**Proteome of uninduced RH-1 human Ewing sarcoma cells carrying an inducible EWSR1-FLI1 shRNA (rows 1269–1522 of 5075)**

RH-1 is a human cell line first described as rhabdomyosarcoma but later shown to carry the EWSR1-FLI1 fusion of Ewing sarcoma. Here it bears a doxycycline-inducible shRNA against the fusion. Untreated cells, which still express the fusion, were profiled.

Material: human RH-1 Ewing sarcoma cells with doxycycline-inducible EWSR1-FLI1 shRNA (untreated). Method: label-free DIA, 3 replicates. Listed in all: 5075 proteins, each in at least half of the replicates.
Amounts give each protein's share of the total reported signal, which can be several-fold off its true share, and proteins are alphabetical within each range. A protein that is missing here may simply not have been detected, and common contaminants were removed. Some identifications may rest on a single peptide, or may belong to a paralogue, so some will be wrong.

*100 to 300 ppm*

| Symbol | Name |
| --- | --- |
| ABCB6 | ATP-binding cassette sub-family B member 6 |
| AKR1A1 | Aldo-keto reductase family 1 member A1 |
| AP1G1 | AP-1 complex subunit gamma-1 |
| AP2A2 | AP-2 complex subunit alpha-2 |
| APOOL | MICOS complex subunit MIC27 |
| AQR | RNA helicase aquarius |
| ARHGEF1 | Rho guanine nucleotide exchange factor 1 |
| ASAP2 | Arf-GAP with SH3 domain, ANK repeat and PH domain-containing protein 2 |
| BAG2 | BAG family molecular chaperone regulator 2 |
| BAG3 | BAG family molecular chaperone regulator 3 |
| BCCIP | BRCA2 and CDKN1A-interacting protein |
| BYSL | Bystin |
| C3 | Complement C3 |
| CAPN2 | Calpain-2 catalytic subunit |
| CEBPZ | CCAAT/enhancer-binding protein zeta |
| CLPTM1 | Putative lipid scramblase CLPTM1 |
| CNDP2 | Cytosolic non-specific dipeptidase |
| CNN3 | Calponin-3 |
| COLGALT1 | Procollagen galactosyltransferase 1 |
| COPZ1 | Coatomer subunit zeta-1 |
| CSTF3 | Cleavage stimulation factor subunit 3 |
| CTBP1 | C-terminal-binding protein 1 |
| DLST | Dihydrolipoyllysine-residue succinyltransferase component of 2-oxoglutarate dehydrogenase complex, mitochondrial |
| DNAJC9 | DnaJ homolog subfamily C member 9 |
| DOCK10 | Dedicator of cytokinesis protein 10 |
| EIF5 | Eukaryotic translation initiation factor 5 |
| ETFB | Electron transfer flavoprotein subunit beta |
| EXOC4 | Exocyst complex component 4 |
| FKBP8 | Peptidyl-prolyl cis-trans isomerase FKBP8 |
| FTO | Alpha-ketoglutarate-dependent dioxygenase FTO |
| FXR2 | RNA-binding protein FXR2 |
| GATAD2B | Transcriptional repressor p66-beta |
| GLS | Glutaminase kidney isoform, mitochondrial |
| GRIPAP1 | GRIP1-associated protein 1 |
| GTF2F1 | General transcription factor IIF subunit 1 |
| H1-1 | Histone H1.1 |
| HMGA2 | High mobility group protein HMGI-C |
| HSD17B12 | Very-long-chain 3-oxoacyl-CoA reductase |
| IFI16 | Gamma-interferon-inducible protein 16 |
| IGF2BP2 | Insulin-like growth factor 2 mRNA-binding protein 2 |
| IGF2R | Cation-independent mannose-6-phosphate receptor |
| ITPR2 | Inositol 1,4,5-trisphosphate-gated calcium channel ITPR2 |
| LRP1 | Prolow-density lipoprotein receptor-related protein 1 |
| MAPK1 | Mitogen-activated protein kinase 1 |
| MEMO1 | Protein MEMO1 |
| MEPCE | 7SK snRNA methylphosphate capping enzyme |
| MOGS | Mannosyl-oligosaccharide glucosidase |
| MTCH2 | Mitochondrial carrier homolog 2 |
| MYEF2 | Myelin expression factor 2 |
| MYH14 | Myosin-14 |
| NAPRT | Nicotinate phosphoribosyltransferase |
| NDUFA10 | NADH dehydrogenase [ubiquinone] 1 alpha subcomplex subunit 10, mitochondrial |
| NOC2L | Nucleolar complex protein 2 homolog |
| NUDT5 | ADP-sugar pyrophosphatase |
| NUP160 | Nuclear pore complex protein Nup160 |
| NUSAP1 | Nucleolar and spindle-associated protein 1 |
| OR1M1 | Olfactory receptor 1M1 |
| ORC3 | Origin recognition complex subunit 3 |
| PABPN1 | Polyadenylate-binding protein 2 |
| PAF1 | RNA polymerase II-associated factor 1 homolog |
| PDCL3 | Phosducin-like protein 3 |
| PDLIM7 | PDZ and LIM domain protein 7 |
| PLXND1 | Plexin-D1 |
| PPP2R1B | Serine/threonine-protein phosphatase 2A 65 kDa regulatory subunit A beta isoform |
| PPP2R2A | Serine/threonine-protein phosphatase 2A 55 kDa regulatory subunit B alpha isoform |
| PPT1 | Palmitoyl-protein thioesterase 1 |
| PRPF40A | Pre-mRNA-processing factor 40 homolog A |
| PRRC2A | Protein PRRC2A |
| PSMB7 | Proteasome subunit beta type-7 |
| PSPH | Phosphoserine phosphatase |
| PTCD3 | Small ribosomal subunit protein mS39 |
| RAD21 | Double-strand-break repair protein rad21 homolog |
| RBM10 | RNA-binding protein 10 |
| RBM28 | RNA-binding protein 28 |
| RCOR1 | REST corepressor 1 |
| RFC4 | Replication factor C subunit 4 |
| RP2 | Protein XRP2 |
| RPA3 | Replication protein A 14 kDa subunit |
| RPL26 | Large ribosomal subunit protein uL24 |
| RRP1 | Ribosomal RNA processing protein 1 homolog A |
| SDHB | Succinate dehydrogenase [ubiquinone] iron-sulfur subunit, mitochondrial |
| SEC13 | Protein SEC13 homolog |
| SEC23IP | SEC23-interacting protein |
| SEPTIN6 | Septin-6 |
| SERPINB6 | Serpin B6 |
| SETD2 | Histone-lysine N-methyltransferase SETD2 |
| SLC25A13 | Electrogenic aspartate/glutamate antiporter SLC25A13, mitochondrial |
| SLK | STE20-like serine/threonine-protein kinase |
| SNX18 | Sorting nexin-18 |
| SRPRB | Signal recognition particle receptor subunit beta |
| STRBP | Spermatid perinuclear RNA-binding protein |
| SUGP2 | SURP and G-patch domain-containing protein 2 |
| TBCA | Tubulin-specific chaperone A |
| TMED10 | Transmembrane emp24 domain-containing protein 10 |
| TOMM70 | Mitochondrial import receptor subunit TOM70 |
| TOPBP1 | DNA topoisomerase 2-binding protein 1 |
| TRIP6 | Thyroid receptor-interacting protein 6 |
| TUBB2B | Tubulin beta-2B chain |
| TXN | Thioredoxin |
| UBE2M | NEDD8-conjugating enzyme Ubc12 |
| UBE3A | Ubiquitin-protein ligase E3A |
| UBXN1 | UBX domain-containing protein 1 |
| WDR43 | WD repeat-containing protein 43 |
| ZNF207 | BUB3-interacting and GLEBS motif-containing protein ZNF207 |

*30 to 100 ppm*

| Gene | Description |
| --- | --- |
| AFG3L2 | Mitochondrial inner membrane m-AAA protease component AFG3L2 |
| AKR7A2 | Aflatoxin B1 aldehyde reductase member 2 |
| ALDH1L1 | Cytosolic 10-formyltetrahydrofolate dehydrogenase |
| AMPD2 | AMP deaminase 2 |
| ANAPC7 | Anaphase-promoting complex subunit 7 |
| AP1M1 | AP-1 complex subunit mu-1 |
| AP3D1 | AP-3 complex subunit delta-1 |
| APP | Amyloid-beta precursor protein |
| ARFGAP2 | ADP-ribosylation factor GTPase-activating protein 2 |
| ARHGEF2 | Rho guanine nucleotide exchange factor 2 |
| ATP2B4 | Plasma membrane calcium-transporting ATPase 4 |
| ATP5MF | ATP synthase F(0) complex subunit f, mitochondrial |
| ATP5MK | ATP synthase F(0) complex subunit k, mitochondrial |
| BAZ2A | Bromodomain adjacent to zinc finger domain protein 2A |
| BIRC6 | Dual E2 ubiquitin-conjugating enzyme/E3 ubiquitin-protein ligase BIRC6 |
| BMS1 | Ribosome biogenesis protein BMS1 homolog |
| BPNT1 | 3'(2'),5'-bisphosphate nucleotidase 1 |
| CAP2 | Adenylyl cyclase-associated protein 2 |
| CAPNS1 | Calpain small subunit 1 |
| CBR3 | Carbonyl reductase [NADPH] 3 |
| CCT6B | T-complex protein 1 subunit zeta-2 |
| CDV3 | Protein CDV3 homolog |
| CIRBP | Cold-inducible RNA-binding protein |
| COASY | Bifunctional coenzyme A synthase |
| CRYZ | Quinone oxidoreductase |
| CSNK2A2 | Casein kinase II subunit alpha' |
| CYCS | Cytochrome c |
| CYFIP1 | Cytoplasmic FMR1-interacting protein 1 |
| CYP20A1 | Cytochrome P450 20A1 |
| DIMT1 | Dimethyladenosine transferase |
| DNAJB11 | DnaJ homolog subfamily B member 11 |
| DNPEP | Aspartyl aminopeptidase |
| DSTN | Destrin |
| DUT | Deoxyuridine 5'-triphosphate nucleotidohydrolase, mitochondrial |
| EDC4 | Enhancer of mRNA-decapping protein 4 |
| EEF1E1 | Eukaryotic translation elongation factor 1 epsilon-1 |
| EIF2B3 | Translation initiation factor eIF2B subunit gamma |
| EIF2B5 | Translation initiation factor eIF2B subunit epsilon |
| EIF4E | Eukaryotic translation initiation factor 4E |
| ELAC2 | Zinc phosphodiesterase ELAC protein 2 |
| EMSY | BRCA2-interacting transcriptional repressor EMSY |
| ENOPH1 | Enolase-phosphatase E1 |
| FBXO38 | F-box only protein 38 |
| FKBP2 | Peptidyl-prolyl cis-trans isomerase FKBP2 |
| FSCN1 | Fascin |
| GID4 | Glucose-induced degradation protein 4 homolog |
| GNB2 | Guanine nucleotide-binding protein G(I)/G(S)/G(T) subunit beta-2 |
| GNL3 | Guanine nucleotide-binding protein-like 3 |
| GOLGA4 | Golgin subfamily A member 4 |
| GRWD1 | Glutamate-rich WD repeat-containing protein 1 |
| H1-10 | Histone H1.10 |
| H1-4 | Histone H1.4 |
| HBS1L | HBS1-like protein |
| HECTD1 | E3 ubiquitin-protein ligase HECTD1 |
| HPS3 | BLOC-2 complex member HPS3 |
| HSPA2 | Heat shock-related 70 kDa protein 2 |
| KIF2C | Kinesin-like protein KIF2C |
| LAMA5 | Laminin subunit alpha-5 |
| LARP4 | La-related protein 4 |
| LASP1 | LIM and SH3 domain protein 1 |
| LIG1 | DNA ligase 1 |
| M6PR | Cation-dependent mannose-6-phosphate receptor |
| MAD2L1 | Mitotic spindle assembly checkpoint protein MAD2A |
| MAN1A1 | Mannosyl-oligosaccharide 1,2-alpha-mannosidase IA |
| MFN1 | Mitofusin-1 |
| MLEC | Malectin |
| MRPL37 | Large ribosomal subunit protein mL37 |
| MRPS2 | Small ribosomal subunit protein uS2m |
| MYOF | Myoferlin |
| NCLN | BOS complex subunit NCLN |
| NSFL1C | NSFL1 cofactor p47 |
| NUB1 | NEDD8 ultimate buster 1 |
| NUCKS1 | Nuclear ubiquitous casein and cyclin-dependent kinase substrate 1 |
| NUP153 | Nuclear pore complex protein Nup153 |
| NUP210 | Nuclear pore membrane glycoprotein 210 |
| NUP50 | Nuclear pore complex protein Nup50 |
| NXF1 | Nuclear RNA export factor 1 |
| OGFR | Opioid growth factor receptor |
| OPA1 | Dynamin-like GTPase OPA1, mitochondrial |
| OSBP | Oxysterol-binding protein 1 |
| PABPC4 | Polyadenylate-binding protein 4 |
| PAFAH1B3 | Platelet-activating factor acetylhydrolase IB subunit alpha1 |
| PDCD6 | Programmed cell death protein 6 |
| PDXK | Pyridoxal kinase |
| PFN2 | Profilin-2 |
| PGLS | 6-phosphogluconolactonase |
| PIN4 | Peptidyl-prolyl cis-trans isomerase NIMA-interacting 4 |
| PITPNB | Phosphatidylinositol transfer protein beta isoform |
| PLIN3 | Perilipin-3 |
| POLA1 | DNA polymerase alpha catalytic subunit |
| POLD1 | DNA polymerase delta catalytic subunit |
| POLDIP3 | Polymerase delta-interacting protein 3 |
| POLR1B | DNA-directed RNA polymerase I subunit RPA2 |
| PPIL1 | Peptidyl-prolyl cis-trans isomerase-like 1 |
| PPP1CB | Serine/threonine-protein phosphatase PP1-beta catalytic subunit |
| PRKCB | Protein kinase C beta type |
| PRPF3 | U4/U6 small nuclear ribonucleoprotein Prp3 |
| PRPF4 | U4/U6 small nuclear ribonucleoprotein Prp4 |
| PSMB6 | Proteasome subunit beta type-6 |
| PTPN1 | Tyrosine-protein phosphatase non-receptor type 1 |
| PTPN11 | Tyrosine-protein phosphatase non-receptor type 11 |
| PTPN13 | Tyrosine-protein phosphatase non-receptor type 13 |
| PUS7 | Pseudouridylate synthase 7 homolog |
| RAB1A | Ras-related protein Rab-1A |
| RABGAP1 | Rab GTPase-activating protein 1 |
| RABL6 | Rab-like protein 6 |
| RAD23A | UV excision repair protein RAD23 homolog A |
| RAD23B | UV excision repair protein RAD23 homolog B |
| RANBP3 | Ran-binding protein 3 |
| RBM42 | RNA-binding protein 42 |
| RELA | Transcription factor p65 |
| RPF2 | Ribosome production factor 2 homolog |
| RPRD1B | Regulation of nuclear pre-mRNA domain-containing protein 1B |
| RPS26 | Small ribosomal subunit protein eS26 |
| S100A9 | Protein S100-A9 |
| SEC61B | Protein transport protein Sec61 subunit beta |
| SETX | Probable helicase senataxin |
| SHROOM3 | Protein Shroom3 |
| SKIC3 | Superkiller complex protein 3 |
| SLIRP | SRA stem-loop-interacting RNA-binding protein, mitochondrial |
| SMAP | Small acidic protein |
| SMARCA1 | SWI/SNF-related matrix-associated actin-dependent regulator of chromatin subfamily A member 1 |
| SMARCE1 | SWI/SNF-related matrix-associated actin-dependent regulator of chromatin subfamily E member 1 |
| SRSF11 | Serine/arginine-rich splicing factor 11 |
| SRSF4 | Serine/arginine-rich splicing factor 4 |
| STOM | Stomatin |
| STXBP1 | Syntaxin-binding protein 1 |
| SUCLA2 | Succinate--CoA ligase [ADP-forming] subunit beta, mitochondrial |
| SUCLG1 | Succinate--CoA ligase [ADP/GDP-forming] subunit alpha, mitochondrial |
| SYMPK | Symplekin |
| SYPL1 | Synaptophysin-like protein 1 |
| TATDN1 | Deoxyribonuclease TATDN1 |
| TBL2 | Transducin beta-like protein 2 |
| TIAL1 | Nucleolysin TIAR |
| TNRC6A | Trinucleotide repeat-containing gene 6A protein |
| TRMT10C | tRNA methyltransferase 10 homolog C |
| TSNAX | Translin-associated protein X |
| TUBGCP3 | Gamma-tubulin complex component 3 |
| UBE2I | SUMO-conjugating enzyme UBC9 |
| UBR1 | E3 ubiquitin-protein ligase UBR1 |
| UBR5 | E3 ubiquitin-protein ligase UBR5 |
| UFM1 | Ubiquitin-fold modifier 1 |
| UTP11 | Probable U3 small nucleolar RNA-associated protein 11 |
| VAPB | Vesicle-associated membrane protein-associated protein B/C |
| VRK1 | Serine/threonine-protein kinase VRK1 |
| WBP11 | WW domain-binding protein 11 |
| WDR36 | WD repeat-containing protein 36 |
| ZC3H11A | Zinc finger CCCH domain-containing protein 11A |
| ZC3HAV1 | Zinc finger CCCH-type antiviral protein 1 |
| ZPR1 | Zinc finger protein ZPR1 |